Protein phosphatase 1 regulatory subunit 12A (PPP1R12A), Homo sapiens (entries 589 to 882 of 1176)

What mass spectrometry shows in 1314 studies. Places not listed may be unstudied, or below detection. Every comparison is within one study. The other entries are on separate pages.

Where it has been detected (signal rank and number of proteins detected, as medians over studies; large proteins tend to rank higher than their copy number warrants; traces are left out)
• HepG2 cells; #1900 of 6000 (20 studies, middle half 1600 to 2400)
• trophectoderm-like cells; #2300 of 8600 (1 study)
• RPMI-8226 cells; #2000 of 6200 (2 studies, 1100 to 2800)
• KM12SM cells; #2100 of 6700 (1 study)
• ascending colon; #1200 of 2300 (1 study)
• colon organoids; #1500 of 3300 (3 studies, 500 to 1700)
• prostate tumor xenograft; #990 of 1500 (1 study)
• UPMM2 cells; #1400 of 3000 (1 study)
• HMy2.C1R cells; #2300 of 7700 (1 study)
• BxPC-3 cells; #1500 of 3400 (2 studies)
• pheochromocytoma cells; #1600 of 3600 (1 study)
• honeycomb cyst airway; #1500 of 3500 (1 study)
• proximal tubular epithelial cells; #2100 of 6400 (1 study)
• THP-1 macrophages; #1800 of 4900 (7 studies, 1100 to 3400)
• MelJuSo cells; #1900 of 5000 (2 studies, 1300 to 2400)
• KG-1 cells; #2000 of 6000 (1 study)
• macrophages; #1600 of 3600 (2 studies, 1500 to 1700)
• ocular surface; #1100 of 1600 (1 study)
• exocrine pancreas parenchyma; #1300 of 2500 (1 study)
• H1975 cells; #1500 of 3000 (1 study)
• Ramos cells; #2000 of 5500 (4 studies, 1900 to 2100)
• frontal cortex; #1700 of 4100 (3 studies, 1500 to 2700)
• differentiated neurons; #1500 of 3200 (1 study)
• iPSC-derived midbrain progenitor cells; #2200 of 6700 (1 study)
• NCI-H2030 cells; #2000 of 5600 (2 studies, 1600 to 2400)
• BE(2)-C cells; #2000 of 5400 (2 studies, 1700 to 2300)
• A431/CCKBR cells; #1600 of 3500 (1 study)
• CD8+ T cells; #1400 of 2600 (3 studies, 1100 to 1800)
• SUIT-2 cells; #1300 of 2500 (1 study)
• cardiac microtissue; #1600 of 3300 (1 study)
• NB1 cells; #2500 of 8300 (2 studies, 2200 to 2800)
• A375R cells; #2000 of 5600 (1 study)
• iPSC-derived microglia; #2200 of 6700 (2 studies, 1000 to 3500)
• cerebral cortex; #2000 of 5500 (4 studies, 1100 to 3000)
• PL45 cells; #1400 of 2500 (1 study)
• QH cells; #1600 of 3500 (1 study)
• temporal cortex; #1900 of 4800 (2 studies, 1200 to 2700)
• kidney; #1700 of 3600 (6 studies, 820 to 2800)
• KM12C cells; #2300 of 6800 (1 study)
• T47D cells; #1900 of 4800 (7 studies, 640 to 2300)
• WM-266-4 cells; #1400 of 2500 (1 study)
• stem cell-derived islets; #1900 of 4700 (1 study)
• MKN cells; #1300 of 2200 (1 study)
• right atrial appendage; #1800 of 3900 (1 study)
• Expi293F cells; #1600 of 3400 (1 study)
• intrahepatic cholangiocarcinoma cell lines; #1400 of 2700 (1 study)
• cytotrophoblast progenitor cells; #1500 of 2900 (1 study)
• RT-112 cells; #1400 of 2600 (2 studies, 1400 to 1500)
• LGG275 astrocytoma cells; #2100 of 5300 (1 study)
• NCI-H23 cells; #2200 of 6100 (2 studies, 2100 to 2300)
• esophageal epithelium; #1400 of 2500 (1 study)
• skull bone marrow; #1900 of 4300 (1 study)
• skin; #1700 of 3700 (7 studies, 460 to 2200)
• OMM2.5 cells; #1600 of 3400 (1 study)
• premotor cortex; #1700 of 3700 (1 study)
• RH36 cells; #1900 of 4300 (1 study)
• CHLA-266 cells; #1500 of 2700 (1 study)
• teratoma; #1700 of 3400 (1 study)
• SK-N-BE(2) cells; #2400 of 6600 (2 studies, 2100 to 2600)
• mobilized peripheral blood CD34+ cells; #2700 of 8300 (1 study)
• Huh7 cells (Homo sapiens with Zika virus); #1200 of 1800 (1 study)
• kidney organoids; #1800 of 3800 (2 studies, 1700 to 2000)
• microglia; #2500 of 7200 (1 study)
• seminal vesicle; #1300 of 1800 (1 study)
• 1411H cells; #1300 of 2100 (1 study)
• epithelial cells; #1600 of 2900 (1 study)
• OE33 cells; #2000 of 4600 (2 studies, 1600 to 2400)
• epidermis of skin equivalent; #1800 of 3700 (1 study)
• leukemic stem/progenitor cells; #2600 of 7800 (1 study)
• UPMM3 cells; #1700 of 3200 (1 study)
• OCI-AML2 cells; #2200 of 5200 (2 studies, 1200 to 3100)
• LNCaP-abl cells; #1300 of 1900 (1 study)
• bronchoalveolar lavage fluid; #1700 of 3300 (2 studies, 600 to 2800)
• Hs 766T cells; #1600 of 2700 (1 study)
• HEK293 Flp-In cells; #2700 of 8400 (1 study)
• LS174T cells; #2100 of 4700 (2 studies, 1300 to 2800)
• H460 cells; #2100 of 4800 (2 studies, 1300 to 2900)
• iPSC-derived neurons; #2500 of 6900 (5 studies, 760 to 3200)
• prostate tumor orthograft (Homo sapiens with Mus musculus); #1600 of 3000 (1 study)
• dentate gyrus; #2100 of 4900 (1 study)
• myocardium; #2300 of 6000 (1 study)
• UMRC-2 cells; #1500 of 2400 (1 study)
• HGEK-16 gingival keratinocytes (Homo sapiens with Aggregatibacter aphrophilus with Aggregatibacter actinomycetemcomitans); #1800 of 3300 (1 study)
• HGEK-16 gingival keratinocytes; #1700 of 3100 (1 study)
• UPMD2 cells; #1700 of 3200 (1 study)
• double-positive cells; #2300 of 5800 (1 study)
• imBMEP-A cells; #1800 of 3500 (1 study)
• organotypic epidermis; #2500 of 6700 (1 study)
• cortical neurons; #1400 of 2200 (1 study)
• monocyte-derived macrophages; #2200 of 5000 (8 studies, middle half 1800 to 2500)
• cerebellum; #1800 of 3500 (2 studies, 1800 to 1900)
• triple-negative breast cancer cells; #1500 of 2300 (1 study)
• anterior lens capsule; #2300 of 5500 (1 study)
• anus; #1600 of 2600 (1 study)
• D283 Med cells; #3100 of 9600 (1 study)
• SK-N-BE(2) cells (Homo sapiens with Human alphaherpesvirus 3); #2400 of 5600 (1 study)
• peripheral blood AML blasts; #2400 of 5500 (1 study)
• HGEK-16 gingival keratinocytes (Homo sapiens with Aggregatibacter aphrophilus); #1800 of 3300 (1 study)
• skin organoid epidermis; #2700 of 7100 (1 study)
• granulosa cells; #2200 of 4600 (3 studies, 2100 to 3000)
• SCC-25 cells; #1800 of 3300 (1 study)
• neurons; #2400 of 5800 (1 study)
• HepAD38 cells; #2100 of 4400 (1 study)
• exocrine pancreas; #2500 of 5800 (2 studies, 1700 to 3200)
• muscle-tendon tissue; #1800 of 3000 (1 study)
• PEO1 cells; #2600 of 6300 (1 study)
• HepaRG cells; #1500 of 2200 (1 study)
• HGEK-16 gingival keratinocytes (Homo sapiens with Aggregatibacter actinomycetemcomitans); #1900 of 3300 (1 study)
• HEK293T cells (Homo sapiens with Severe acute respiratory syndrome coronavirus 2); #2400 of 5200 (1 study)
• ReN-derived astrocytes; #1600 of 2300 (1 study)
• HSC-6 cells; #1900 of 3200 (1 study)
• bile duct; #2200 of 4600 (1 study)
• NCI-H660 cells; #3200 of 9500 (1 study)
• OCI cells; #1800 of 2900 (1 study)
• brain organoids (Homo sapiens with Oropouche virus); #2400 of 5200 (1 study)
• UM-UC-3 cells; #2200 of 4100 (2 studies, 2000 to 2300)
• C3A cells; #2000 of 3400 (1 study)
• 2-cell embryo; #2600 of 6100 (1 study)
• pancreatic β-like cell spheroids; #1700 of 2400 (1 study)
• SU-DIPGXIII cells; #1700 of 2600 (1 study)
• small airway; #1800 of 2600 (1 study)
• Huh7 xenograft tumor (Homo sapiens with Mus musculus); #2300 of 4400 (1 study)
• circulating osteoprogenitor cells; #1900 of 2900 (1 study)
• patient-derived glioblastoma cells; #2200 of 4100 (1 study)
• RMG-1 cells; #1800 of 2500 (1 study)
• SK-MEL-239 cells; #2400 of 4700 (1 study)
• Patu-T cells; #1900 of 2800 (1 study)
• peripheral blood leukocytes; #2300 of 4100 (1 study)
• A549-ACE2 cells (Homo sapiens with Severe acute respiratory syndrome-related coronavirus); #2700 of 5700 (1 study)
• skeletal muscle; #2500 of 4700 (3 studies, 1200 to 3500)
• prostate cancer organoids; #3000 of 7100 (1 study)
• jejunal mucosa; #2900 of 6400 (1 study)
• MUTZ-3 cells; #2300 of 4200 (1 study)
• iPSC-derived midbrain dopaminergic neurons; #3000 of 6800 (2 studies, 2700 to 3300)
• CD34+ bone marrow cells; #2300 of 4100 (1 study)
• iPSC-derived dopaminergic neurons; #3400 of 8800 (1 study)
• craniopharyngioma; #2200 of 3600 (1 study)
• neuroblastoma cells; #2300 of 3800 (1 study)
• LN-229 cells; #2000 of 2900 (1 study)
• H4 neuroglioma cells; #2200 of 3500 (1 study)
• hepatocytes; #2700 of 5200 (1 study)
• liver; #2600 of 4900 (9 studies, middle half 2000 to 3000)
• aortic valve; #2300 of 3800 (1 study)
• cartilage chondrocytes; #2100 of 3100 (1 study)
• SK-N-BE(2)-C cells; #2600 of 4700 (1 study)
• OV231 cells; #3200 of 7200 (1 study)
• CD4+ CAR-T cells; #2700 of 5100 (1 study)
• primary hepatocytes; #2800 of 5400 (2 studies, 2700 to 2800)
• hepatocyte spheroids; #2100 of 3100 (1 study)
• jejunal enterocytes; #3000 of 6200 (1 study)
• HCC1937 cells; #2500 of 4100 (1 study)
• differentiated neural progenitor cells; #3000 of 5900 (1 study)
• LUHMES cells; #2700 of 4700 (2 studies, 2300 to 3000)
• THP-1 cells (Homo sapiens with Semliki Forest virus); #2800 of 4900 (1 study)
• occipital artery; #2600 of 4200 (1 study)
• patient-derived tumoroids; #3300 of 6600 (1 study)
• HFF cells infected with parasites (Toxoplasma gondii with Homo sapiens); #2600 of 4000 (1 study)
• pelvis; #3000 of 5400 (1 study)
• substantia nigra; #2900 of 5000 (2 studies, 2300 to 3500)
• limbal epithelial stem cells; #2600 of 4100 (1 study)
• CuFi-5 cells; #2500 of 3700 (1 study)
• stratum corneum; #2500 of 3500 (1 study)
• diffuse intrinsic pontine glioma cells; #2600 of 3800 (1 study)
• sperm; #3000 of 5000 (3 studies, 2500 to 4900)
• jejunal enteroids; #3500 of 6700 (1 study)
• vertebra; #3300 of 5700 (1 study)
• pelvis bone marrow; #3200 of 5500 (1 study)
• blastocyst; #3600 of 5800 (1 study)
• skull; #3500 of 5100 (1 study)
• mammary xenograft tumor (Homo sapiens with Mus musculus); #5100 of 8100 (1 study)

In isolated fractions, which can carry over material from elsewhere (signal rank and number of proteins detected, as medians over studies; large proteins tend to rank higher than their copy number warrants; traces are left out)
• Man-13 embryonic stem cells, culture medium; #55 of 2300 (1 study)
• BLaER1 cells, chromatin; #100 of 4800 (1 study)
• SiHa cells, cytoplasm; #80 of 2200 (1 study)
• fibroblasts, cytosol; #190 of 6100 (1 study)
• fibroblasts, cytosol (Homo sapiens with Murine respirovirus); #210 of 5900 (1 study)
• Huh7 cells, cytoplasm; #230 of 5700 (1 study)
• HBEC34-KT cells, culture medium; #230 of 5000 (1 study)
• hippocampus, RIPA buffer extract; #260 of 4200 (1 study)
• Jurkat cells, extracellular vesicles; #290 of 4600 (1 study)
• aorta, heparin cation exchange peak; #200 of 1900 (1 study)
• fibroblasts, organelles (Homo sapiens with Murine respirovirus); #450 of 6700 (1 study)
• Huh7 cells, nucleus; #380 of 4200 (1 study)
• aorta, anion exchange early peak; #200 of 1200 (1 study)
• hippocampus, lysis buffer extract; #390 of 4300 (1 study)
• K562 cells, NP-40-soluble fraction; #450 of 5400 (1 study)
• fibroblasts, nucleus; #510 of 6600 (1 study)
• fibroblasts, organelles; #530 of 6700 (1 study)
• OVCAR-8 cells, cell surface; #250 of 1300 (1 study)
• U2OS cells, microtubule-enriched residue; #370 of 2800 (1 study)
• C-33 A cells, cytoplasm; #340 of 2300 (1 study)
• fibroblasts, nucleus (Homo sapiens with Murine respirovirus); #590 of 6600 (1 study)
• HAP1 cells, nucleus; #370 of 2400 (1 study)
• cancer-associated fibroblasts, culture medium; #550 of 4100 (1 study)
• neutrophils, cytosol; #340 of 1500 (1 study)
• stomach, ultrafiltrate below 10 kDa; #380 of 1700 (1 study)
• foreskin fibroblasts, cytoplasm; #710 of 5900 (1 study)
• REH cells, nucleus; #370 of 1400 (1 study)
• aorta, whole extract; #450 of 2000 (1 study)
• colorectal cancer cell lines, culture medium; #660 of 4100 (1 study)
• glioblastoma cells, mitochondria-associated membranes; #890 of 7500 (1 study)
• keratinocytes, integrin adhesion complexes; #390 of 1500 (1 study)
• lung cancer cell lines, culture medium; #690 of 4100 (1 study)
• A549 cells, early endosomes (Homo sapiens with Influenza A virus); #970 of 7400 (1 study)
• fibroblasts, mitochondria; #550 of 2300 (1 study)
• iPSC-derived astrocytes, culture medium; #690 of 3100 (1 study)
• IMR-90 cells, insoluble fraction; #1100 of 7300 (1 study)
• platelets, secretome; #550 of 1900 (1 study)
• MDA-MB-231 cells, membranes; #840 of 4300 (1 study)
• pancreatic cancer cell lines, culture medium; #830 of 4100 (1 study)
• RPE1 cells, chromatin; #890 of 4600 (1 study)
• HEK293 cells, chromatin; #880 of 4500 (1 study)
• HEK293T cells, microsomes; #1100 of 6400 (1 study)
• cerebral cortex, microvessels; #1100 of 6100 (1 study)
• BEAS-2B cells, nucleus; #840 of 3600 (1 study)
• iPSC-derived astrocytes, extracellular vesicles (Homo sapiens with JC polyomavirus); #860 of 3600 (1 study)
• iPSC-derived astrocytes, extracellular vesicles; #890 of 3600 (1 study)
• foreskin fibroblasts, nucleus; #1000 of 4500 (1 study)
• HEK293 cells, mitochondria; #1100 of 5200 (2 studies, 230 to 2000)
• pancreatic ductal adenocarcinoma cells, secretome; #860 of 3100 (1 study)
• HNSCC cell lines, culture medium; #880 of 3000 (1 study)
• iPSC-derived cardiac fibroblast matrix, decellularized extracellular matrix; #1200 of 5700 (1 study)
• MDA-MB-231 cells, cytosol; #1000 of 4200 (1 study)
• naive pluripotent stem cells, chromatin; #1200 of 5600 (1 study)
• HEK293F cells, nucleus; #1200 of 5100 (1 study)
• K562 cells, lysosomes; #1000 of 3700 (1 study)
• HEK293 cells, Sarkosyl-soluble fraction; #990 of 3300 (1 study)
• MDA-MB-231 cells, nucleus; #1200 of 4600 (1 study)
• engineered vascular tissue, soluble extract; #1700 of 8100 (1 study)
• engineered vascular tissue, ECM-enriched extract (guanidine); #1700 of 7800 (1 study)
• cerebral cortex, synaptoneurosomes; #1600 of 5400 (1 study)
• angular gyrus, sarkosyl-insoluble fraction; #1900 of 7500 (1 study)
• LS1034 cells, culture medium; #1700 of 5700 (1 study)
• A549 cells, late endosomes (Homo sapiens with Influenza A virus); #1900 of 7200 (1 study)

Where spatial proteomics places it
• plasma membrane (UniProt gives cytoplasm and cytoskeleton); MRC-5 cells, fibroblasts, HEK293 cells
• cytoplasm; MRC-5 cells, fibroblasts

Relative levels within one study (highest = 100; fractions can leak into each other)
• MDA-MB-231 cells 100, SUM185PE cells 78, BT-549 cells 57, HCC1937 cells 40, down to HCC1599 cells 20
• neural progenitor cells 100, induced pluripotent stem cells 32, cortical neurons 9
• hepatic stellate cells 100, liver sinusoidal endothelial cells 23, Kupffer cells 18
• foreskin fibroblasts 100, induced pluripotent stem cells 52, embryoid bodies 41
• SET-2 cells 100, UT-7 cells 67, HEL92.1.7 cells 64, SD-1 cells 62, down to MM1 cells 17
• RPMI-7951 cells 100, A375 cells 80, SK-MEL-3 cells 71, SH-4 cells 51, down to SK-MEL-1 cells 47
• RPE1 cells 100, HCT116 cells 57, U2OS cells 52, HEK293T cells 39
• SNU-387 cells 100, SNU-182 cells 100, Huh7 cells 77, PH5CH hepatocytes 75, down to HepG2 cells 44
• LPS141 cells 100, MCF7 cells 98, SK-MEL-147 cells 93, A431 cells 71, down to Jurkat cells 33
• SW1990 cells 100, HPAC cells 79, PANC-1 cells 44, AsPC-1 cells 42, down to MIA PaCa-2 cells 30
• SNU-182 cells 100, SNU-387 cells 99, PH5CM-LTb1 cells 94, PH5CH-LTm cells 89, down to HepG2 cells 44
• pancreatic stellate cells 100, PANC-1 and stellate cell co-culture 48, PANC-1 cells 42
• SK-OV-3 cells 100, IGROV1 cells 84, KURAMOCHI cells 83, CaOV3 cells 78, down to ES-2 cells 41
• fractions of neural stem cells: nucleus 100, whole 45, cytosol 37
• MOLM-16 cells 100, K562 cells 55, NOMO-1 cells 32
• fractions of HEK293T cells: whole 100, microsomes 70, REEP5-positive ER membrane vesicles 38
• fractions of aorta: anion exchange early peak 100, whole extract 13, anion exchange late peak 7
• fractions of aorta: heparin cation exchange peak 100, whole extract 17, anion exchange late peak 9
• fractions of MDA-MB-231 cells: large extracellular vesicles 100, small extracellular vesicles 56, blebbisomes 42, motile vesicles 37

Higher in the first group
• 2-cell embryo vs germinal vesicle oocyte — human oocytes and preimplantation embryos from clinically discarded material — 22-fold (n=2)
• neoplastic parenchyma vs histologically healthy acinar parenchyma — microdissected parenchymal regions of pancreas from pancreatic ductal adenocarcinoma patients — 1.8-fold (n=9)
• 5 µM FRB44 vs untreated — patient-derived GNS166 glioma stem cells cultured as adherent neural stem cell cultures — 1.6-fold (n=4)
• 5 µM FRB56 vs untreated — patient-derived GNS166 glioma stem cells cultured as adherent neural stem cell cultures — 1.6-fold (n=4)
• V8 protease (24 h) vs vehicle control — culture medium of human HaCaT keratinocytes — 2.9-fold (n=5)
• TGFB1 (10 ng/mL, 48 h) vs untreated — human HCCLM3 hepatocellular carcinoma cells — 1.7-fold (n=3)
• ATP5MG-tFT expression vs no fusion protein — human HEK293 Flp-In T-REx cells — quantified only in ATP5MG-tFT (n=4)
• ATP5F1B knockout vs wild type — human HEK293 cells — 1.7-fold (n=3)
• SDHA knockout vs control — human HEK293 cells — 1.9-fold (n=3)
• chronic heat stress 39 °C for 4 days vs 37 °C, Hsp90α knockout — human HEK293T cells — 1.5-fold (n=3)
• day 2 vs day 0 of neuronal differentiation — H9 human embryonic stem cells differentiating into induced neurons by NGN2 induction — 1.4-fold (n=2)
• day 4 vs day 0 of neuronal differentiation — H9 human embryonic stem cells differentiating into induced neurons by NGN2 induction — 1.5-fold (n=2)
• day 60 vs day 5 of maturation, wild type — human iPSC-derived cardiomyocytes — 1.7-fold (n=3)
• day 60 vs day 5 of maturation, cTnC D65A mutant — human iPSC-derived cardiomyocytes — 2.3-fold (n=3)
• hepatocellular carcinoma tumor vs adjacent non-tumor tissue — liver tissue from patients with hepatocellular carcinoma — 1.6-fold (n=124)
• FGF2 (24 h) vs control — human MCF-7 breast cancer cells — 1.7-fold (n=3)
• neural progenitor cells vs pluripotent stem cells — neural progenitor cells differentiated from human induced pluripotent stem cells vs human induced pluripotent stem cells — 3.2-fold (n=6)
• CREB knockdown vs control — human neuroblastoma cells — 2.3-fold (n=3)
• acinar cell carcinoma vs normal — formalin-fixed paraffin-embedded pancreas tissue from people — 2.2-fold (n=9)
• pancreatoblastoma vs normal — formalin-fixed paraffin-embedded pancreas tissue from people — 2.5-fold (n=9)
• pancreatic ductal adenocarcinoma vs normal — formalin-fixed paraffin-embedded pancreas tissue from people — 3.7-fold (n=9)
• retinoic acid (7 days) vs vehicle — human SH-SY5Y neuroblastoma cells — 2-fold (n=3)
• leiomyosarcoma vs undifferentiated pleomorphic sarcoma — formalin-fixed paraffin-embedded soft tissue sarcoma tumours from patients — 1.9-fold (n=10)
• LPS + IFNγ (48 h) vs PBS control — PMA-differentiated human THP-1 macrophages — 3-fold (n=4)

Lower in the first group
• 22Rv1 prostate cancer cells vs benign RWPE-1 cells, both in MEM — human 22Rv1 prostate cancer cells vs human RWPE-1 benign prostate epithelial cells — 1.6-fold (n=3)
• 6-thioguanine vs untreated, in parental cells — human A375 melanoma cells — 2.2-fold (n=3, technical repeats)
• EBV infection (2 days) vs uninfected — primary B cells isolated from human peripheral blood and cultured — 1.3-fold (n=3)
• EBV infection (4 days) vs uninfected — primary B cells isolated from human peripheral blood and cultured — 1.9-fold (n=3)
• EBV infection (7 days) vs uninfected — primary B cells isolated from human peripheral blood and cultured — 2.1-fold (n=3)
• EBV infection (14 days) vs uninfected — primary B cells isolated from human peripheral blood and cultured — 2-fold (n=3)
• EBV infection (28 days) vs uninfected — primary B cells isolated from human peripheral blood and cultured — 2.1-fold (n=3)
• primary colorectal cancer tumour vs normal colon tissue — formalin-fixed paraffin-embedded tissue from colorectal cancer patients — 1.8-fold (n=16)
• neurons vs neural progenitor cells — cortical neurons differentiated from human induced pluripotent stem cells vs neural progenitor cells differentiated from human induced pluripotent stem cells — 12-fold (n=6)
• cortical organoids (BrainPhys medium) vs undifferentiated iPSCs — 10-week cortical organoids differentiated from human induced pluripotent stem cells vs human induced pluripotent stem cells (UCLiOO017-A-1 line) — 1.9-fold (n=3)
• 30 days of differentiation vs undifferentiated stem cells — human neocortex-derived neuroepithelial stem cell cultures — 3.5-fold (n=3)
• 60 days of differentiation vs undifferentiated stem cells — human neocortex-derived neuroepithelial stem cell cultures — 6.3-fold (n=3)
• 90 days of differentiation vs undifferentiated stem cells — human neocortex-derived neuroepithelial stem cell cultures — 4.1-fold (n=3)
• 120 days of differentiation vs undifferentiated stem cells — human neocortex-derived neuroepithelial stem cell cultures — 2.4-fold (n=2)
• rosiglitazone vs solvent control — adipocytes differentiated in culture from stromal vascular fraction cells of human subcutaneous adipose tissue — 2.2-fold (n=7)
• orthochromatic stage vs polychromatophilic stage — FACS-sorted erythroid cells from in vitro differentiation of human CD34+ hematopoietic stem and progenitor cells — 2.4-fold (n=4)